# PA1088 Methyltransferase domain-containing protein in Pseudomonas aeruginosa

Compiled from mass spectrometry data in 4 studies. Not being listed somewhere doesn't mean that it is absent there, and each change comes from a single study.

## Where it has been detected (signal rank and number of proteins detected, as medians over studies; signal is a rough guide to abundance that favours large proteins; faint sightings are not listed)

- cultured cells — no. 2000 of 3800 (3 studies, 1200 to 2300)

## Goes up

- oxaborole-resistant mutant 5 vs wild type, in Pseudomonas aeruginosa cultured in LB medium to early stationary phase: 1.8-fold (n=4)

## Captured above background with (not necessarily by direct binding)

- heme probe IW02 vs DMSO, in probe-labelled, biotin-enriched proteins from Pseudomonas aeruginosa PAO1 cells: 2.1-fold (n=4)
- heme probe IW28 vs DMSO, in probe-labelled, biotin-enriched proteins from Pseudomonas aeruginosa PAO1 cells: 2.2-fold (n=4)